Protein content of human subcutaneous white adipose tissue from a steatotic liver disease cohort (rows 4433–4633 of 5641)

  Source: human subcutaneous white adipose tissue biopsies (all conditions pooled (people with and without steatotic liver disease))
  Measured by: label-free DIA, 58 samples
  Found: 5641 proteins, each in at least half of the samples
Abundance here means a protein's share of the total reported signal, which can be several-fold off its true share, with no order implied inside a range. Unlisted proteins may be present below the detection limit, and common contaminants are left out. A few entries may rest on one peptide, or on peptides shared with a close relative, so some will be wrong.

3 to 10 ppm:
gene	accession	description
AAMP	Q13685	Angio-associated migratory cell protein
ABHD12	Q8N2K0	Lysophosphatidylserine lipase ABHD12
ABHD16A	O95870	Phosphatidylserine lipase ABHD16A
ACBD5	Q5T8D3	Acyl-CoA-binding domain-containing protein 5
ALDOB	P05062	Fructose-bisphosphate aldolase B
ANKHD1	Q8IWZ3	Ankyrin repeat and KH domain-containing protein 1
ANKRD35	Q8N283	Ankyrin repeat domain-containing protein 35
ARAF	P10398	Serine/threonine-protein kinase A-Raf
ARFGAP3	Q9NP61	ADP-ribosylation factor GTPase-activating protein 3
ARHGAP24	Q8N264	Rho GTPase-activating protein 24
ARHGAP45	Q92619	Rho GTPase-activating protein 45
ARHGEF17	Q96PE2	Rho guanine nucleotide exchange factor 17
ARHGEF18	Q6ZSZ5	Rho guanine nucleotide exchange factor 18
ARHGEF37	A1IGU5	Rho guanine nucleotide exchange factor 37
ARID1A	O14497	AT-rich interactive domain-containing protein 1A
ARL1	P40616	ADP-ribosylation factor-like protein 1
ARSD	P51689	Arylsulfatase D
ASAP2	O43150	Arf-GAP with SH3 domain, ANK repeat and PH domain-containing protein 2
ATE1	O95260	Arginyl-tRNA--protein transferase 1
ATG16L1	Q676U5	Autophagy-related protein 16-1
ATP13A1	Q9HD20	Endoplasmic reticulum transmembrane helix translocase
ATP6AP2	O75787	Renin receptor
AVEN	Q9NQS1	Cell death regulator Aven
BCS1L	Q9Y276	Mitochondrial chaperone BCS1
BLOC1S3	Q6QNY0	Biogenesis of lysosome-related organelles complex 1 subunit 3
CA5B	Q9Y2D0	Carbonic anhydrase 5B, mitochondrial
CALCOCO2	Q13137	Calcium-binding and coiled-coil domain-containing protein 2
CCDC69	A6NI79	Coiled-coil domain-containing protein 69
CD84	Q9UIB8	SLAM family member 5
CDC16	Q13042	Cell division cycle protein 16 homolog
CDC42BPA	Q5VT25	Serine/threonine-protein kinase MRCK alpha
CDH6	P55285	Cadherin-6
CDK5	Q00535	Cyclin-dependent kinase 5
CDKN1C	P49918	Cyclin-dependent kinase inhibitor 1C
CETN2	P41208	Centrin-2
CHKB	Q9Y259	Choline/ethanolamine kinase
CHUK	O15111	Inhibitor of nuclear factor kappa-B kinase subunit alpha
CLPX	O76031	ATP-dependent clpX-like chaperone, mitochondrial
CNOT1	A5YKK6	CCR4-NOT transcription complex subunit 1
CNOT9	Q92600	CCR4-NOT transcription complex subunit 9
COG6	Q9Y2V7	Conserved oligomeric Golgi complex subunit 6
CPXM1	Q96SM3	Probable carboxypeptidase X1
CREBBP	Q92793	CREB-binding protein
CTDP1	Q9Y5B0	RNA polymerase II subunit A C-terminal domain phosphatase
CTTNBP2NL	Q9P2B4	CTTNBP2 N-terminal-like protein
DAAM2	Q86T65	Disheveled-associated activator of morphogenesis 2
DCAF11	Q8TEB1	DDB1- and CUL4-associated factor 11
DCTPP1	Q9H773	dCTP pyrophosphatase 1
DDX18	Q9NVP1	ATP-dependent RNA helicase DDX18
DGAT2	Q96PD7	Diacylglycerol O-acyltransferase 2
DHRSX	Q8N5I4	Polyprenol dehydrogenase
DHX30	Q7L2E3	ATP-dependent RNA helicase DHX30
DIP2B	Q9P265	Disco-interacting protein 2 homolog B
DNAJC2	Q99543	DnaJ homolog subfamily C member 2
DOCK9	Q9BZ29	Dedicator of cytokinesis protein 9
EBAG9	O00559	Receptor-binding cancer antigen expressed on SiSo cells
EIF1B	O60739	Eukaryotic translation initiation factor 1b
EIF2D	P41214	Eukaryotic translation initiation factor 2D
ELMO2	Q96JJ3	Engulfment and cell motility protein 2
ELOVL5	Q9NYP7	Very long chain fatty acid elongase 5
ERG	P11308	Transcriptional regulator ERG
FAIM	Q9NVQ4	Fas apoptotic inhibitory molecule 1
FAM89A	Q96GI7	Protein FAM89A
FARP1	Q9Y4F1	FERM, ARHGEF and pleckstrin domain-containing protein 1
FBXL20	Q96IG2	F-box/LRR-repeat protein 20
FCSK	Q8N0W3	L-fucose kinase
FMC1	Q96HJ9	Protein FMC1 homolog
FOCAD	Q5VW36	Focadhesin
FOXK1	P85037	Forkhead box protein K1
FRMD8	Q9BZ67	FERM domain-containing protein 8
FUT11	Q495W5	GDP-fucose protein O-fucosyltransferase 4
FYB1	O15117	FYN-binding protein 1
GAB2	Q9UQC2	GRB2-associated-binding protein 2
GABPA	Q06546	GA-binding protein alpha chain
GBF1	Q92538	Golgi-specific brefeldin A-resistance guanine nucleotide exchange factor 1
GCC1	Q96CN9	GRIP and coiled-coil domain-containing protein 1
GGA3	Q9NZ52	ADP-ribosylation factor-binding protein GGA3
GGT1/GGT2P	P19440	Glutathione hydrolase 1 proenzyme
GLYR1	Q49A26	Cytokine-like nuclear factor N-PAC
GON7	Q9BXV9	EKC/KEOPS complex subunit GON7
GP9	P14770	Platelet glycoprotein IX
GSK3A	P49840	Glycogen synthase kinase-3 alpha
GTF2F1	P35269	General transcription factor IIF subunit 1
HABP4	Q5JVS0	Intracellular hyaluronan-binding protein 4
HCK	P08631	Tyrosine-protein kinase HCK
HMGN1	P05114	Non-histone chromosomal protein HMG-14
HPGDS	O60760	Hematopoietic prostaglandin D synthase
IDNK	Q5T6J7	Probable gluconokinase
IGLV3-12	A0A075B6K2	Immunoglobulin lambda variable 3-12
IL1RAP	Q9NPH3	Interleukin-1 receptor accessory protein
IL33	O95760	Interleukin-33
INPP5K	Q9BT40	Inositol polyphosphate 5-phosphatase K
ITPKB	P27987	Inositol-trisphosphate 3-kinase B
ITPR2	Q14571	Inositol 1,4,5-trisphosphate-gated calcium channel ITPR2
KHDRBS3	O75525	KH domain-containing, RNA-binding, signal transduction-associated protein 3
LEMD3	Q9Y2U8	Inner nuclear membrane protein Man1
LPIN2	Q92539	Phosphatidate phosphatase LPIN2
LRBA	P50851	Lipopolysaccharide-responsive and beige-like anchor protein
LSM5	Q9Y4Y9	U6 snRNA-associated Sm-like protein LSm5
LUZP1	Q86V48	Leucine zipper protein 1
LYN	P07948	Tyrosine-protein kinase Lyn
MARCHF5	Q9NX47	E3 ubiquitin-protein ligase MARCHF5
MARK1	Q9P0L2	Serine/threonine-protein kinase MARK1
MBLAC2	Q68D91	Acyl-coenzyme A thioesterase MBLAC2
MDFIC	Q9P1T7	MyoD family inhibitor domain-containing protein
MEPCE	Q7L2J0	7SK snRNA methylphosphate capping enzyme
METTL3	Q86U44	N(6)-adenosine-methyltransferase catalytic subunit METTL3
MIDEAS	Q6PJG2	Mitotic deacetylase-associated SANT domain protein
MINDY1	Q8N5J2	Ubiquitin carboxyl-terminal hydrolase MINDY-1
MKRN2	Q9H000	E3 ubiquitin-protein ligase makorin-2
MLYCD	O95822	Malonyl-CoA decarboxylase, mitochondrial
MPP7	Q5T2T1	MAGUK p55 subfamily member 7
MRPL45	Q9BRJ2	Large ribosomal subunit protein mL45
MX2	P20592	Interferon-induced GTP-binding protein Mx2
MYO9B	Q13459	Unconventional myosin-IXb
NAF1	Q96HR8	H/ACA ribonucleoprotein complex non-core subunit NAF1
NCOR2	Q9Y618	Nuclear receptor corepressor 2
NEDD4	P46934	E3 ubiquitin-protein ligase NEDD4
NELFE	P18615	Negative elongation factor E
NEO1	Q92859	Neogenin
NGLY1	Q96IV0	Peptide-N(4)-(N-acetyl-beta-glucosaminyl)asparagine amidase
NISCH	Q9Y2I1	Nischarin
NPC1	O15118	NPC intracellular cholesterol transporter 1
NRBF2	Q96F24	Nuclear receptor-binding factor 2
NRBP1	Q9UHY1	Nuclear receptor-binding protein
NRP2	O60462	Neuropilin-2
NUFIP2	Q7Z417	FMR1-interacting protein NUFIP2
NUP37	Q8NFH4	Nucleoporin Nup37
OXA1L	Q15070	Mitochondrial inner membrane protein OXA1L
PCDHGA3	Q9Y5H0	Protocadherin gamma-A3
PCYOX1L	Q8NBM8	Prenylcysteine oxidase 1-like
PFKFB3	Q16875	6-phosphofructo-2-kinase/fructose-2,6-bisphosphatase 3
PI4KB	Q9UBF8	Phosphatidylinositol 4-kinase beta
PIEZO1	Q92508	Piezo-type mechanosensitive ion channel component 1
PLEKHA2	Q9HB19	Pleckstrin homology domain-containing family A member 2
PLEKHA5	Q9HAU0	Pleckstrin homology domain-containing family A member 5
POLR2A	P24928	DNA-directed RNA polymerase II subunit RPB1
POMGNT2	Q8NAT1	Protein O-linked-mannose beta-1,4-N-acetylglucosaminyltransferase 2
PPAT	Q06203	Amidophosphoribosyltransferase
PPP4R1	Q8TF05	Serine/threonine-protein phosphatase 4 regulatory subunit 1
PRPF39	Q86UA1	Pre-mRNA-processing factor 39
PTPN18	Q99952	Tyrosine-protein phosphatase non-receptor type 18
QPCTL	Q9NXS2	Glutaminyl-peptide cyclotransferase-like protein
RAB34	Q9BZG1	Ras-related protein Rab-34
RABGAP1	Q9Y3P9	Rab GTPase-activating protein 1
RAMAC	Q9BTL3	RNA guanine-N7 methyltransferase activating subunit
RASA1	P20936	Ras GTPase-activating protein 1
RASA4	O43374	Ras GTPase-activating protein 4
RBCK1	Q9BYM8	RanBP-type and C3HC4-type zinc finger-containing protein 1
RBKS	Q9H477	Ribokinase
RELCH	Q9P260	RAB11-binding protein RELCH
RGL2	O15211	Ral guanine nucleotide dissociation stimulator-like 2
RNASEH2A	O75792	Ribonuclease H2 subunit A
RPAP3	Q9H6T3	RNA polymerase II-associated protein 3
SART3	Q15020	Spliceosome associated factor 3, U4/U6 recycling protein
SCAF8	Q9UPN6	SR-related and CTD-associated factor 8
SCOC	Q9UIL1	Short coiled-coil protein
SEC24B	O95487	Protein transport protein Sec24B
SELENOS	Q9BQE4	Selenoprotein S
SERPINA10	Q9UK55	Protein Z-dependent protease inhibitor
SGPL1	O95470	Sphingosine-1-phosphate lyase 1
SH3BP5	O60239	SH3 domain-binding protein 5
SIDT2	Q8NBJ9	SID1 transmembrane family member 2
SIK2	Q9H0K1	Serine/threonine-protein kinase SIK2
SIRT3	Q9NTG7	NAD-dependent protein deacetylase sirtuin-3, mitochondrial
SLC16A2	P36021	Monocarboxylate transporter 8
SLC7A10	Q9NS82	Asc-type amino acid transporter 1
SMARCD2	Q92925	SWI/SNF-related matrix-associated actin-dependent regulator of chromatin subfamily D member 2
SMIM12	Q96EX1	Small integral membrane protein 12
SMS	P52788	Spermine synthase
SMYD5	Q6GMV2	Protein-lysine N-trimethyltransferase SMYD5
SNX21	Q969T3	Sorting nexin-21
SPAST	Q9UBP0	Spastin
STK4	Q13043	Serine/threonine-protein kinase 4
SVEP1	Q4LDE5	Sushi, von Willebrand factor type A, EGF and pentraxin domain-containing protein 1
TAB2	Q9NYJ8	TGF-beta-activated kinase 1 and MAP3K7-binding protein 2
TAOK3	Q9H2K8	Serine/threonine-protein kinase TAO3
TBCK	Q8TEA7	TBC domain-containing protein kinase-like protein
TCF4	P15884	Transcription factor 4
TERF2	Q15554	Telomeric repeat-binding factor 2
TFE3	P19532	Transcription factor E3
TM9SF3	Q9HD45	Transmembrane 9 superfamily member 3
TMEM164	Q5U3C3	Transmembrane protein 164
TMF1	P82094	TATA element modulatory factor
TNIP1	Q15025	TNFAIP3-interacting protein 1
TNPO3	Q9Y5L0	Transportin-3
TOMM34	Q15785	Mitochondrial import receptor subunit TOM34
TRIM32	Q13049	E3 ubiquitin-protein ligase TRIM32
TRIM38	O00635	E3 ubiquitin-protein ligase TRIM38
TRIM4	Q9C037	E3 ubiquitin-protein ligase TRIM4
TUBGCP2	Q9BSJ2	Gamma-tubulin complex component 2
VPS13D	Q5THJ4	Intermembrane lipid transfer protein VPS13D
VPS26C	O14972	Vacuolar protein sorting-associated protein 26C
VPS33A	Q96AX1	Vacuolar protein sorting-associated protein 33A
WASH6P	Q9NQA3	WAS protein family homolog 6
WASHC5	Q12768	WASH complex subunit 5
WBP4	O75554	WW domain-binding protein 4
WTAP	Q15007	Pre-mRNA-splicing regulator WTAP
ZC3H14	Q6PJT7	Zinc finger CCCH domain-containing protein 14
ZDHHC5	Q9C0B5	Palmitoyltransferase ZDHHC5
ZNRF2	Q8NHG8	E3 ubiquitin-protein ligase ZNRF2